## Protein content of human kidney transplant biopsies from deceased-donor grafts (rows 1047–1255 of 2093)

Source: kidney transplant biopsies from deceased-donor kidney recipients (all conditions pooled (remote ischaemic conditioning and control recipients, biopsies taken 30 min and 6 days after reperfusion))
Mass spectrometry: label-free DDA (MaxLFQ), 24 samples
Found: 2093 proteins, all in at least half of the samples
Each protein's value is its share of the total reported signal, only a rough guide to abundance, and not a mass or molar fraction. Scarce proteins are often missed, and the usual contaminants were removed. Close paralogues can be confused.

| gene name | accession | description | share (ppm) |
| --- | --- | --- | --- |
| DAG1 | Q14118 | Dystroglycan 1 | 49 |
| PHGDH | O43175 | D-3-phosphoglycerate dehydrogenase | 49 |
| CCS | O14618 | Copper chaperone for superoxide dismutase | 49 |
| GORASP2 | Q9H8Y8 | Golgi reassembly-stacking protein 2 | 49 |
| SEPTIN11 | Q9NVA2 | Septin-11 | 49 |
| APRT | P07741 | Adenine phosphoribosyltransferase | 49 |
| JPT2 | Q9H910 | Jupiter microtubule associated homolog 2 | 48 |
| RPS20 | P60866 | Small ribosomal subunit protein uS10 | 48 |
| SUSD2 | Q9UGT4 | Sushi domain-containing protein 2 | 48 |
| CD34 | P28906 | Hematopoietic progenitor cell antigen CD34 | 48 |
| RHOA/RHOC | P61586 | Transforming protein RhoA | 48 |
| MRPL49 | Q13405 | Large ribosomal subunit protein mL49 | 48 |
| RPL28 | P46779 | Large ribosomal subunit protein eL28 | 48 |
| SLC5A12 | Q1EHB4 | Sodium-coupled monocarboxylate transporter 2 | 47 |
| CPVL | Q9H3G5 | Probable serine carboxypeptidase CPVL | 47 |
| HLA-DRA | P01903 | HLA class II histocompatibility antigen, DR alpha chain | 47 |
| IGLV3-19 | P01714 | Immunoglobulin lambda variable 3-19 | 47 |
| SNRPB/SNRPN | P14678 | Small nuclear ribonucleoprotein-associated proteins B and B' | 47 |
| CTNND1 | O60716 | Catenin delta-1 | 47 |
| KIAA1217 | Q5T5P2 | Sickle tail protein homolog | 47 |
| GNG12 | Q9UBI6 | Guanine nucleotide-binding protein G(I)/G(S)/G(O) subunit gamma-12 | 47 |
| LSM3 | P62310 | U6 snRNA-associated Sm-like protein LSm3 | 46 |
| ENO2 | P09104 | Gamma-enolase | 46 |
| GSTA2 | P09210 | Glutathione S-transferase A2 | 46 |
| RPN1 | P04843 | Dolichyl-diphosphooligosaccharide--protein glycosyltransferase subunit 1 | 46 |
| GLYATL1 | Q969I3 | Glycine N-acyltransferase-like protein 1 | 46 |
| LSP1 | P33241 | Lymphocyte-specific protein 1 | 46 |
| USO1 | O60763 | General vesicular transport factor p115 | 46 |
| COL5A2 | P05997 | Collagen alpha-2(V) chain | 46 |
| ABI1 | Q8IZP0 | Abl interactor 1 | 46 |
| ITIH2 | P19823 | Inter-alpha-trypsin inhibitor heavy chain H2 | 46 |
| SNRPC | P09234 | U1 small nuclear ribonucleoprotein C | 46 |
| EPN1 | Q9Y6I3 | Epsin-1 | 46 |
| CD81 | P60033 | CD81 antigen | 45 |
| EHD4 | Q9H223 | EH domain-containing protein 4 | 45 |
| TAF15 | Q92804 | TATA-binding protein-associated factor 2N | 45 |
| CFHR5 | Q9BXR6 | Complement factor H-related protein 5 | 45 |
| RBM4/RBM4B | Q9BWF3 | RNA-binding protein 4 | 45 |
| GRIPAP1 | Q4V328 | GRIP1-associated protein 1 | 45 |
| PLXNB2 | O15031 | Plexin-B2 | 45 |
| AMN | Q9BXJ7 | Protein amnionless | 45 |
| EPB41L3 | Q9Y2J2 | Band 4.1-like protein 3 | 45 |
| YWHAH | Q04917 | 14-3-3 protein eta | 45 |
| LAMP2 | P13473 | Lysosome-associated membrane glycoprotein 2 | 45 |
| IMPDH2 | P12268 | Inosine-5'-monophosphate dehydrogenase 2 | 44 |
| RAB11B/RAB11A | Q15907 | Ras-related protein Rab-11B | 44 |
| RPL30 | P62888 | Large ribosomal subunit protein eL30 | 44 |
| GRSF1 | Q12849 | G-rich sequence factor 1 | 44 |
| MRPS22 | P82650 | Small ribosomal subunit protein mS22 | 44 |
| DUT | P33316 | Deoxyuridine 5'-triphosphate nucleotidohydrolase, mitochondrial | 44 |
| RPS7 | P62081 | Small ribosomal subunit protein eS7 | 44 |
| ACSL1 | P33121 | Long-chain-fatty-acid--CoA ligase 1 | 43 |
| SPTAN1 | Q13813 | Spectrin alpha chain, non-erythrocytic 1 | 42 |
| PGM1 | P36871 | Phosphoglucomutase-1 | 42 |
| S100A8 | P05109 | Protein S100-A8 | 42 |
| TTC1 | Q99614 | Tetratricopeptide repeat protein 1 | 42 |
| RPS6 | P62753 | Small ribosomal subunit protein eS6 | 42 |
| KYAT3 | Q6YP21 | Kynurenine--oxoglutarate transaminase 3 | 42 |
| SYNE2 | Q8WXH0 | Nesprin-2 | 42 |
| NDUFA13 | Q9P0J0 | NADH dehydrogenase [ubiquinone] 1 alpha subcomplex subunit 13 | 42 |
| NUDT9 | Q9BW91 | ADP-ribose pyrophosphatase, mitochondrial | 42 |
| ILF3 | Q12906 | Interleukin enhancer-binding factor 3 | 42 |
| ANXA3 | P12429 | Annexin A3 | 41 |
| FAM162A | Q96A26 | Protein FAM162A | 41 |
| ATP5MK | Q96IX5 | ATP synthase F(0) complex subunit k, mitochondrial | 41 |
| PUF60 | Q9UHX1 | Poly(U)-binding-splicing factor PUF60 | 41 |
| ETFDH | Q16134 | Electron transfer flavoprotein-ubiquinone oxidoreductase, mitochondrial | 41 |
| PRKAR1A | P10644 | cAMP-dependent protein kinase type I-alpha regulatory subunit | 41 |
| ANP32E | Q9BTT0 | Acidic leucine-rich nuclear phosphoprotein 32 family member E | 40 |
| SMAP | O00193 | Small acidic protein | 40 |
| ATP6V1D | Q9Y5K8 | V-type proton ATPase subunit D | 40 |
| KLC4 | Q9NSK0 | Kinesin light chain 4 | 40 |
| PHYH | O14832 | Phytanoyl-CoA dioxygenase, peroxisomal | 40 |
| MPRIP | Q6WCQ1 | Myosin phosphatase Rho-interacting protein | 40 |
| RBKS | Q9H477 | Ribokinase | 40 |
| RPL4 | P36578 | Large ribosomal subunit protein uL4 | 40 |
| VAT1 | Q99536 | Synaptic vesicle membrane protein VAT-1 homolog | 40 |
| PFDN2 | Q9UHV9 | Prefoldin subunit 2 | 40 |
| DNAJB1 | P25685 | DnaJ homolog subfamily B member 1 | 40 |
| ANG | P03950 | Angiogenin | 40 |
| PSMC2 | P35998 | 26S proteasome regulatory subunit 7 | 40 |
| BTD | P43251 | Biotinidase | 40 |
| SCLY | Q96I15 | Selenocysteine lyase | 40 |
| GIPC2 | Q8TF65 | PDZ domain-containing protein GIPC2 | 40 |
| ARF1/ARF3 | P84077 | ADP-ribosylation factor 1 | 40 |
| ADD1 | P35611 | Alpha-adducin | 40 |
| DSP | P15924 | Desmoplakin | 40 |
| CDH13 | P55290 | Cadherin-13 | 40 |
| CPT2 | P23786 | Carnitine O-palmitoyltransferase 2, mitochondrial | 40 |
| CCDC6 | Q16204 | Coiled-coil domain-containing protein 6 | 40 |
| NAPG | Q99747 | Gamma-soluble NSF attachment protein | 39 |
| STX7 | O15400 | Syntaxin-7 | 39 |
| PFDN4 | Q9NQP4 | Prefoldin subunit 4 | 39 |
| FAM136A | Q96C01 | Protein FAM136A | 39 |
| RAB14 | P61106 | Ras-related protein Rab-14 | 39 |
| FXYD2 | P54710 | Sodium/potassium-transporting ATPase subunit gamma | 39 |
| DPYSL3 | Q14195 | Dihydropyrimidinase-related protein 3 | 39 |
| PITHD1 | Q9GZP4 | PITH domain-containing protein 1 | 39 |
| TIMM9 | Q9Y5J7 | Mitochondrial import inner membrane translocase subunit Tim9 | 39 |
| RACK1 | P63244 | Small ribosomal subunit protein RACK1 | 39 |
| RPS3 | P23396 | Small ribosomal subunit protein uS3 | 39 |
| BCL2L13 | Q9BXK5 | Bcl-2-like protein 13 | 39 |
| CD9 | P21926 | CD9 antigen | 38 |
| FSCN1 | Q16658 | Fascin | 38 |
| IGHV3-7 | P01780 | Immunoglobulin heavy variable 3-7 | 38 |
| ISOC2 | Q96AB3 | Isochorismatase domain-containing protein 2 | 38 |
| NIPSNAP1 | Q9BPW8 | Protein NipSnap homolog 1 | 38 |
| RAB11FIP3 | O75154 | Rab11 family-interacting protein 3 | 38 |
| AGFG1 | P52594 | Arf-GAP domain and FG repeat-containing protein 1 | 38 |
| IGKV1D-12 | P01611 | Immunoglobulin kappa variable 1D-12 | 38 |
| GCHFR | P30047 | GTP cyclohydrolase 1 feedback regulatory protein | 38 |
| EPS15 | P42566 | Epidermal growth factor receptor substrate 15 | 38 |
| RPS16 | P62249 | Small ribosomal subunit protein uS9 | 38 |
| LRRFIP2 | Q9Y608 | Leucine-rich repeat flightless-interacting protein 2 | 38 |
| ECHDC1 | Q9NTX5 | Ethylmalonyl-CoA decarboxylase | 38 |
| AOC3 | Q16853 | Amine oxidase [copper-containing] 3 | 38 |
| DDX5 | P17844 | Probable ATP-dependent RNA helicase DDX5 | 37 |
| CPPED1 | Q9BRF8 | Serine/threonine-protein phosphatase CPPED1 | 37 |
| PLS3 | P13797 | Plastin-3 | 37 |
| ITIH1 | P19827 | Inter-alpha-trypsin inhibitor heavy chain H1 | 37 |
| S100A2 | P29034 | Protein S100-A2 | 37 |
| COA3 | Q9Y2R0 | Cytochrome c oxidase assembly factor 3 homolog, mitochondrial | 37 |
| SUMO2/SUMO4/SUMO3 | P61956 | Small ubiquitin-related modifier 2 | 37 |
| HNRNPUL1 | Q9BUJ2 | Heterogeneous nuclear ribonucleoprotein U-like protein 1 | 37 |
| ITIH4 | Q14624 | Inter-alpha-trypsin inhibitor heavy chain H4 | 37 |
| EIF1/EIF1B | P41567 | Eukaryotic translation initiation factor 1 | 37 |
| SEC13 | P55735 | Protein SEC13 homolog | 37 |
| CFD | P00746 | Complement factor D | 37 |
| MAP7 | Q14244 | Ensconsin | 37 |
| CAVIN2 | O95810 | Caveolae-associated protein 2 | 37 |
| MAN2C1 | Q9NTJ4 | Alpha-mannosidase 2C1 | 37 |
| RPS2 | P15880 | Small ribosomal subunit protein uS5 | 37 |
| NDUFB4 | O95168 | NADH dehydrogenase [ubiquinone] 1 beta subcomplex subunit 4 | 37 |
| RPL23 | P62829 | Large ribosomal subunit protein uL14 | 37 |
| DYNC1H1 | Q14204 | Cytoplasmic dynein 1 heavy chain 1 | 36 |
| GNB1 | P62873 | Guanine nucleotide-binding protein G(I)/G(S)/G(T) subunit beta-1 | 36 |
| CHMP2A | O43633 | Charged multivesicular body protein 2a | 36 |
| ETHE1 | O95571 | Persulfide dioxygenase ETHE1, mitochondrial | 36 |
| NUDT4 | Q9NZJ9 | Diphosphoinositol polyphosphate phosphohydrolase 2 | 36 |
| RPS18 | P62269 | Small ribosomal subunit protein uS13 | 36 |
| CYB5R3 | P00387 | NADH-cytochrome b5 reductase 3 | 36 |
| MRPS31 | Q92665 | Small ribosomal subunit protein mS31 | 36 |
| FAHD2A/FAHD2B | Q96GK7 | Oxaloacetate tautomerase FAHD2A, mitochondrial | 36 |
| GPX4 | P36969 | Phospholipid hydroperoxide glutathione peroxidase GPX4 | 36 |
| CPSF6 | Q16630 | Cleavage and polyadenylation specificity factor subunit 6 | 36 |
| TAX1BP3 | O14907 | Tax1-binding protein 3 | 36 |
| LSM8 | O95777 | U6 snRNA-associated Sm-like protein LSm8 | 36 |
| RAD23A | P54725 | UV excision repair protein RAD23 homolog A | 36 |
| CHMP1A | Q9HD42 | Charged multivesicular body protein 1a | 35 |
| FAM107B | Q9H098 | Protein FAM107B | 35 |
| NDUFA10 | O95299 | NADH dehydrogenase [ubiquinone] 1 alpha subcomplex subunit 10, mitochondrial | 35 |
| EPHX1 | P07099 | Epoxide hydrolase 1 | 35 |
| FLNB | O75369 | Filamin-B | 35 |
| MACROD1 | Q9BQ69 | ADP-ribose glycohydrolase MACROD1 | 35 |
| CYC1 | P08574 | Cytochrome c1, heme protein, mitochondrial | 35 |
| MESD | Q14696 | LRP chaperone MESD | 35 |
| UBXN1 | Q04323 | UBX domain-containing protein 1 | 35 |
| ADGRE5 | P48960 | Adhesion G protein-coupled receptor E5 | 35 |
| SRSF3 | P84103 | Serine/arginine-rich splicing factor 3 | 35 |
| RPL8 | P62917 | Large ribosomal subunit protein uL2 | 35 |
| PFDN5 | Q99471 | Prefoldin subunit 5 | 35 |
| MATN2 | O00339 | Matrilin-2 | 35 |
| CNPY3 | Q9BT09 | Protein canopy homolog 3 | 35 |
| TPPP3 | Q9BW30 | Tubulin polymerization-promoting protein family member 3 | 34 |
| SPR | P35270 | Sepiapterin reductase | 34 |
| PICALM | Q13492 | Phosphatidylinositol-binding clathrin assembly protein | 34 |
| SYNPO2 | Q9UMS6 | Synaptopodin-2 | 34 |
| ISCU | Q9H1K1 | Iron-sulfur cluster assembly enzyme ISCU | 34 |
| MMRN2 | Q9H8L6 | Multimerin-2 | 34 |
| REXO2 | Q9Y3B8 | Oligoribonuclease, mitochondrial | 34 |
| PSMB8 | P28062 | Proteasome subunit beta type-8 | 34 |
| RBBP4 | Q09028 | Histone-binding protein RBBP4 | 34 |
| RNASE2 | P10153 | Non-secretory ribonuclease | 34 |
| ERLIN2 | O94905 | Erlin-2 | 34 |
| TUBB8 | Q3ZCM7 | Tubulin beta-8 chain | 34 |
| RPL17 | P18621 | Large ribosomal subunit protein uL22 | 33 |
| MYOZ2 | Q9NPC6 | Myozenin-2 | 33 |
| COX7A2L | O14548 | Cytochrome c oxidase subunit 7A2-like, mitochondrial | 33 |
| PSMB9 | P28065 | Proteasome subunit beta type-9 | 33 |
| PTGR2 | Q8N8N7 | Prostaglandin reductase 2 | 33 |
| LZTFL1 | Q9NQ48 | Leucine zipper transcription factor-like protein 1 | 33 |
| SSB | P05455 | Lupus La protein | 33 |
| C8G | P07360 | Complement component C8 gamma chain | 33 |
| HOOK1 | Q9UJC3 | Protein Hook homolog 1 | 33 |
| CHMP4A | Q9BY43 | Charged multivesicular body protein 4a | 33 |
| DAO | P14920 | D-amino-acid oxidase | 33 |
| SEC31A | O94979 | Protein transport protein Sec31A | 33 |
| NEDD8 | Q15843 | Ubiquitin-like protein NEDD8 | 33 |
| ARPC5L | Q9BPX5 | Actin-related protein 2/3 complex subunit 5-like protein | 33 |
| RAN | P62826 | GTP-binding nuclear protein Ran | 33 |
| CLEC3B | P05452 | Tetranectin | 33 |
| BCAP31 | P51572 | B-cell receptor-associated protein 31 | 32 |
| OTUB1 | Q96FW1 | Ubiquitin thioesterase OTUB1 | 32 |
| SLK | Q9H2G2 | STE20-like serine/threonine-protein kinase | 32 |
| ATP5F1EP2/ATP5F1E | Q5VTU8 | ATP synthase subunit epsilon-like protein, mitochondrial | 32 |
| COL4A3 | Q01955 | Collagen alpha-3(IV) chain | 32 |
| EIF2S1 | P05198 | Eukaryotic translation initiation factor 2 subunit 1 | 32 |
| CARHSP1 | Q9Y2V2 | Calcium-regulated heat-stable protein 1 | 32 |
| GSTM3 | P21266 | Glutathione S-transferase Mu 3 | 32 |
| SF3B2 | Q13435 | Splicing factor 3B subunit 2 | 32 |
| DNAJB11 | Q9UBS4 | DnaJ homolog subfamily B member 11 | 32 |
| EPHX2 | P34913 | Bifunctional epoxide hydrolase 2 | 32 |
| HORMAD1 | Q86X24 | HORMA domain-containing protein 1 | 32 |
| LCP1 | P13796 | Plastin-2 | 31 |
| MAOA | P21397 | Amine oxidase [flavin-containing] A | 31 |
| SFXN1 | Q9H9B4 | Sideroflexin-1 | 31 |
| SRRT | Q9BXP5 | Serrate RNA effector molecule homolog | 31 |
| HMGN5 | P82970 | High mobility group nucleosome-binding domain-containing protein 5 | 31 |
| AMT | P48728 | Aminomethyltransferase, mitochondrial | 31 |